Phosphatidylethanolamine species in mouse subcutaneous allograft tumours from epithelial or mixed-phenotype KPC pancreatic cancer cells

Cell lines derived from KPC mice, which develop pancreatic ductal adenocarcinoma driven by mutant Kras and mutant Trp53, were injected under the skin of C57BL/6 mice. The resulting tumours came from lines with an epithelial or mixed epithelial–mesenchymal phenotype. The tumours were profiled for phosphatidylethanolamine (PE) and lyso-PE species by targeted LC-MS/MS. The study asks how epithelial–mesenchymal transition, via the transcription factor Zeb1, shifts membrane phospholipids between polyunsaturated and monounsaturated fatty acids, a balance that sets sensitivity to ferroptosis.

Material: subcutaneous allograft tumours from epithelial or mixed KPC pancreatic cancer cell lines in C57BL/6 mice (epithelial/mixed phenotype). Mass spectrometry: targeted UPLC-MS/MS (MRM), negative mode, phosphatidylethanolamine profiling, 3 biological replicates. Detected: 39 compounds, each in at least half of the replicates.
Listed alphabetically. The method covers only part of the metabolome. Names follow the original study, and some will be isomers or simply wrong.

• LPE 16:0
• LPE 16:1
• LPE 18:0
• LPE 18:1
• LPE 18:2
• LPE 20:4
• LPE 22:5
• LPE 22:6
• PE 14:0_16:0
• PE 14:0_18:1
• PE 16:0/16:0
• PE 16:0_16:1
• PE 16:0_18:0
• PE 16:0_18:1
• PE 16:0_18:2
• PE 16:0_20:3
• PE 16:0_20:4
• PE 16:0_22:4
• PE 16:0_22:5
• PE 16:0_22:6
• PE 16:1_18:0
• PE 16:1_18:1
• PE 16:1_20:4
• PE 18:0_18:1
• PE 18:0_18:2
• PE 18:0_20:2
• PE 18:0_20:3
• PE 18:0_20:4
• PE 18:0_22:4
• PE 18:0_22:5
• PE 18:0_22:6
• PE 18:1/18:1
• PE 18:1_18:2
• PE 18:1_20:1
• PE 18:1_20:3
• PE 18:1_20:4
• PE 18:1_22:4
• PE 18:1_22:5
• PE 18:1_22:6

The panel covers diacyl PE species with saturated, monounsaturated and polyunsaturated chains, including arachidonoyl (20:4) and docosahexaenoyl (22:6) species, plus several lyso-PEs. Whole allograft tissue also contains host mouse stroma and blood, so not every lipid comes from the tumour cells.